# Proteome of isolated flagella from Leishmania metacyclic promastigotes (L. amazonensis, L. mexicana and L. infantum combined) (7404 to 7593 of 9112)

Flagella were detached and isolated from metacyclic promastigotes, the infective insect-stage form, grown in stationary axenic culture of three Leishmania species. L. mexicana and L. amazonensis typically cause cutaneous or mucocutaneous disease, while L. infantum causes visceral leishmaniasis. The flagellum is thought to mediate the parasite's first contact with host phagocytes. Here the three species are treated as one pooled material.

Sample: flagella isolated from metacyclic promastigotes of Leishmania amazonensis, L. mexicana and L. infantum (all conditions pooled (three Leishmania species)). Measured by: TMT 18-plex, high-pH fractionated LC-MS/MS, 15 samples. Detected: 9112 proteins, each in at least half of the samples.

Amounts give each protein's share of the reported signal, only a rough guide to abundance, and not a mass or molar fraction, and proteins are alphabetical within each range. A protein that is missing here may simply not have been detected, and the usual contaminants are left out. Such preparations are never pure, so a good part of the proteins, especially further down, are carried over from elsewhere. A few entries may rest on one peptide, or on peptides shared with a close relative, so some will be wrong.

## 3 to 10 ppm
- CGC20_0755 – Hypothetical_protein
- CGC20_11835 – Axonemal dynein light chain family protein
- CGC20_13265 – SANT and BTB domain-containing protein
- CGC20_14170 – tRNA (guanine-N(7)-)-methyltransferase
- CGC20_16340 – Uncharacterized protein
- CGC20_20605 – Arrestin-like N-terminal domain-containing protein
- CGC20_20955 – Zn-finger in ubiquitin-hydrolases and other family protein
- CGC20_21230 – FAD binding domain family protein
- CGC20_25780 – NF-X1 type zinc finger family protein
- CGC20_29100 – STAG domain family protein
- CGC20_32920 – Uncharacterized protein
- CGC20_35115 – Uncharacterized protein
- CGC20_35445 – DUF1861 family protein
- CGC20_5525 – Cornifin (SPRR) family protein
- CGC20_6395 – Hypothetical_protein_conserved
- CGC20_6430 – TCP-1/cpn60 chaperonin family protein
- CGC20_6570 – Chaperone protein DnaK
- CGC21_0810 – Leucine Rich repeat family protein
- CGC21_11900 – C2 domain family protein
- CGC21_17240 – Mitochondrial RNA binding protein, putative
- CGC21_19095 – WD domain, G-beta repeat family protein
- CGC21_26900 – Uncharacterized protein
- CGC21_28570 – N-acetylglucosaminyl transferase component (Gpi1) family protein
- CGC21_29415 – Uncharacterized protein
- CGC21_31100 – Uncharacterized protein
- CGC21_32245 – DUF4460 domain-containing protein
- CGC21_3650 – Elongation factor 1-alpha
- CGC21_5070 – Uncharacterized protein
- CGC21_5905 – Tetratricopeptide repeat family protein
- CUR178_05234 – PRP38 family protein
- CUR178_07209 – ACB domain-containing protein
- CYP4 – Peptidyl-prolyl cis-trans isomerase
- GH5_01074 – Uncharacterized protein
- GH5_02983 – Uncharacterized protein
- GH5_05324 – Uncharacterized protein
- GH5_05477 – DNA-directed DNA polymerase
- GH5_06688 – ABC transporter domain-containing protein
- JIQ42_02156 – t-SNARE coiled-coil homology domain-containing protein
- JIQ42_02165 – Uncharacterized protein
- JIQ42_03499 – Guanine nucleotide-binding protein subunit beta-like protein
- JIQ42_04034 – NADH:ubiquinone oxidoreductase-like 20kDa subunit domain-containing protein
- JIQ42_04621 – Rieske domain-containing protein
- JIQ42_06779 – Uncharacterized protein
- JIQ42_06810 – NRDE protein
- JIQ42_06856 – Uncharacterized protein
- JIQ42_08055 – Hemagglutinin-like protein
- LBRM2904_20.5970 – Cysteine_peptidase
- LBRM2904_25.0160 – DNA-directed_RNA_polymerase_I_subunit
- LBRM2904_29.0860 – Hypothetical_protein
- LBRM2904_30.3050 – Glyceraldehyde-3-phosphate dehydrogenase
- LBRM2904_31.0500 – Hypothetical_protein
- LBRM_09_0680 – Serine peptidase family S51, peptidase E
- LBRM_35_0970 – C2 domain-containing protein
- LDBPK_101070 – Histone H3
- LDBPK_170770 – Protein kinase, putative
- LDBPK_340750 – Mitochondrial RNA binding complex 1 subunit
- LdCL_170011000 – Uncharacterized protein
- LdCL_340041600 – TPR repeat/Tetratricopeptide repeat, putative
- LdCL_360021900 – Guanine nucleotide-binding protein subunit beta-like protein
- LdCL_360047500 – Generative cell specific-1/HAP2 domain-containing protein
- LdCL_360074100 – Poly(A)-specific ribonuclease PARN, putative
- LDHU3_13.1490 – Hypothetical_protein_conserved
- LDHU3_14.0190 – 60S_ribosomal_protein_putative/GeneDB:LmjF.14.015 0
- LDHU3_16.0540 – Hypothetical_protein_conserved
- LDHU3_18.0600 – Uracil-DNA glycosylase
- LDHU3_25.2280 – RecQ-mediated genome instability protein 1
- LDHU3_27.1980 – Protein_kinase_putative/GeneDB:LmjF.27.1370
- LDHU3_35.4560 – Hypothetical_protein_conserved
- LDHU3_35.6150 – Hypothetical_protein_conserved
- LgM4147LRVhigh.29.01580.00520 – U-box domain protein, putative
- LgM4147LRVhigh.35.02240.01560 – Centrosomal protein POC5
- LINF_060009400 – Ribosomal_protein_L19e_-_putative
- LINF_160006600 – Hypothetical_protein_-_conserved
- LINF_210020300 – Hypothetical_protein_-_conserved
- LINF_210024800 – non-specific serine/threonine protein kinase
- LINF_270020760 – ethanolamine kinase
- LINF_280005600 – Hypothetical_protein_-_conserved
- LINF_280012600 – Hypothetical_protein_-_conserved
- LINF_290007900 – Zinc-finger_of_a_C2HC-type_-_putative
- LINF_320023200 – Pumilio/PUF_RNA_binding_protein_7_-_putative
- LINF_320035800 – Phosphatidate cytidylyltransferase
- LINF_320046500 – SPRY_domain/HECT-domain_(Ubiquitin-transferase)_-_putative
- LINF_340012200 – Hypothetical_protein_-_conserved
- LINF_340035300 – Selenocysteine-specific_elongation_factor_-_putative
- LINJ_09_1120 – Putative DNA-directed RNA polymerase III subunit
- LINJ_11_0720 – Uncharacterized protein
- LINJ_16_0480 – Amastin_surface_glycoprotein_-_putative
- LINJ_19_1030 – Uncharacterized protein
- LINJ_23_1880 – Pyridoxal phosphate homeostasis protein
- LINJ_24_0250 – Uncharacterized protein
- LINJ_28_1580 – Putative ATPase
- LINJ_32_3470 – T-complex protein 1 subunit alpha
- LINJ_35_0910 – Uncharacterized protein
- LMJF_06_1170 – NTF2-related export protein
- LMJF_16_0160 – Putative 50S ribosomal protein L17
- LMJF_18_1040 – Putative 5-oxoprolinase
- LMJF_22_1160 – Uncharacterized protein
- LMJF_23_1350 – Elongator complex protein 3
- LMJF_26_0040 – [RNA-polymerase]-subunit kinase
- LMJF_26_0500 – Uncharacterized protein
- LMJF_27_1950 – Uncharacterized protein
- LMJF_30_2845 – Uncharacterized protein
- LMJF_34_2130 – DoxX
- LMJF_36_0810 – Uncharacterized protein
- LMJF_36_2790 – Uncharacterized protein
- LMXM_02_0560 – Uncharacterized protein
- LMXM_04_0045 – Rhodanese domain-containing protein
- LMXM_05_0410 – Bacterial transcriptional activator domain-containing protein
- LMXM_07_0260 – Homoserine dehydrogenase
- LMXM_07_0390 – Uncharacterized protein
- LMXM_07_0550 – Cysteine peptidase B (CPB)
- LMXM_08_29_0420 – C3H1-type domain-containing protein
- LMXM_08_29_1540 – Uncharacterized protein
- LMXM_08_29_1980 – DUF4456 domain-containing protein
- LMXM_09_1150 – Uncharacterized protein
- LMXM_12_0170 – Zinc finger PHD-type domain-containing protein
- LMXM_13_0680 – Peptidase M24 domain-containing protein
- LMXM_13_0770 – Tyrosine specific protein phosphatases domain-containing protein
- LMXM_14_0890 – Uncharacterized protein
- LMXM_15_0500 – Katanin-like protein (Putative serine peptidase, clan sj, family s16)
- LMXM_15_0815 – Dolichol phosphate-mannose biosynthesis regulatory protein
- LMXM_15_1410 – RING-type E3 ubiquitin transferase
- LMXM_16_0980 – Uncharacterized protein
- LMXM_17_1090 – ubiquitinyl hydrolase 1
- LMXM_17_1230 – Integral membrane protein
- LMXM_19_1060 – Uncharacterized protein
- LMXM_21_0883 – Uncharacterized protein
- LMXM_21_1810 – Putative GPI transamidase component GAA1
- LMXM_23_0240 – Protein YIPF
- LMXM_25_0230 – Tyrosine specific protein phosphatases domain-containing protein
- LMXM_25_0710 – SCAMP family protein
- LMXM_25_1250 – GATOR2 complex protein MIO zinc-ribbon like domain-containing protein
- LMXM_25_2210 – COP9 signalosome complex subunit 2
- LMXM_26_0050 – Uncharacterized protein
- LMXM_26_0250 – Uncharacterized protein
- LMXM_26_0310 – 6-phosphofructo-2-kinase/fructose-2,6-biphosphata se-1-like protein
- LMXM_27_0800 – Leucine-rich repeat protein (LRRP)
- LMXM_27_2230 – RanBP2-type domain-containing protein
- LMXM_28_1220 – FHA domain-containing protein
- LMXM_28_2050 – AMP-dependent synthetase/ligase domain-containing protein
- LMXM_28_2300 – Uncharacterized protein
- LMXM_28_2800 – Beta-lactamase-related domain-containing protein
- LMXM_29_2621 – Uncharacterized protein
- LMXM_29_3010 – Uncharacterized protein
- LMXM_29_3280 – Putative serine/threonine phosphatase
- LMXM_30_0410 – Putative calpain-like cysteine peptidase
- LMXM_30_2180 – Uncharacterized protein
- LMXM_31_0080 – Glycylpeptide N-tetradecanoyltransferase
- LMXM_31_1440 – Uncharacterized protein
- LMXM_31_1740 – Putative zinc finger protein 2
- LMXM_31_2860 – FYVE-type domain-containing protein
- LMXM_31_3050 – Roc domain-containing protein
- LMXM_31_3170 – NADH dehydrogenase subunit NI8M
- LMXM_32_1050 – AB hydrolase-1 domain-containing protein
- LMXM_32_2930 – Uncharacterized protein
- LMXM_33_1380 – Uncharacterized protein
- LMXM_33_2830 – Ubiquitin-related modifier 1 homolog
- LMXM_34_2070 – Deubiquitinating enzyme MINDY-3/4 conserved domain-containing protein
- LMXM_34_3830 – Uncharacterized protein
- LMXM_36_5300 – Protein kinase domain-containing protein
- LMXM_36_6070 – Putative rab-like GTPase activating protein
- LPMP_170950 – Mak10 subunit, NatC N(Alpha)-terminal acetyltransferase
- LPMP_312840 – Acetyl-CoA carboxylase, putative
- LSCM1_01951 – DNA helicase
- LSCM1_03075 – Dynein heavy chain
- LSCM1_03474 – Ubiquitin carboxyl-terminal hydrolase
- LSCM1_04208 – Mitotubule-associated protein Gb4
- LSCM1_04447 – Uncharacterized protein
- LSCM1_04920 – Uncharacterized protein
- LSCM4_00164 – Clathrin heavy chain
- LSCM4_00542 – RNA-binding protein NOB1
- LSCM4_03512 – Uncharacterized protein
- LSCM4_05973 – UspA domain-containing protein
- LtaPh_0104300 – 40S ribosomal protein S7
- LtaPh_0702700 – Acetylornithine deacetylase-like protein
- LtaPh_0908000 – Prolyl endopeptidase
- LtaPh_0915400 – Uncharacterized protein
- LtaPh_0915500 – Leucine-rich repeat protein
- LtaPh_1702700 – Cysteine synthase, putative
- LtaPh_2318600 – Cilia- and flagella-associated protein 53
- LtaPh_2413261 – Translation factor SUI1, putative
- LtaPh_2803400 – Rrp44p homologue, putative
- LtaPh_2818700 – Replication protein A subunit
- LtaPh_3023400 – Uncharacterized protein
- LtaPh_3135100 – Uncharacterized protein
- LtaPh_3202600 – Protein kinase domain-containing protein
- LtaPh_3417400 – Uncharacterized protein
- O43969 – Kinetoplastid membrane protein-11
- Q66VC7 – Antigen 2
- TOR – NupM1